**DhpD (Guanine deaminase) in Drosophila melanogaster**

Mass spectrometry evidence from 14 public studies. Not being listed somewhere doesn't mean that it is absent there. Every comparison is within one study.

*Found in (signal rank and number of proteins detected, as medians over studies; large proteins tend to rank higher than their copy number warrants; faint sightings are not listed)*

preblastoderm embryo extract — no. 410 of 2500 (1 study)
embryo — no. 440 of 1600 (1 study)
S2R+ cells — no. 780 of 4200 (1 study)
head — no. 1200 of 4600 (4 studies, 540 to 1700)
whole body — no. 1300 of 4900 (2 studies, 1300 to 1400)
S2 cells (Drosophila melanogaster with Cricket paralysis virus) — no. 900 of 1400 (1 study)
prepupa — no. 2100 of 6900 (1 study)
midgut — no. 1400 of 2400 (1 study)
testis — no. 2700 of 5700 (1 study)

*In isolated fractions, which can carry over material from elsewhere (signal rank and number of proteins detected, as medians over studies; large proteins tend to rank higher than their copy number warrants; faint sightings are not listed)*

L2-4 cells, cytoplasm — no. 560 of 3300 (1 study)

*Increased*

dissected guts of adult male Drosophila melanogaster | P. entomophila infection (6 h) vs uninfected | 2x (n=5)
dissected guts of adult male Drosophila melanogaster | P. entomophila infection (16 h) vs uninfected | 2.2x (n=5)
dissected guts of adult female Drosophila melanogaster | P. entomophila infection (16 h) vs uninfected | 1.9x (n=5)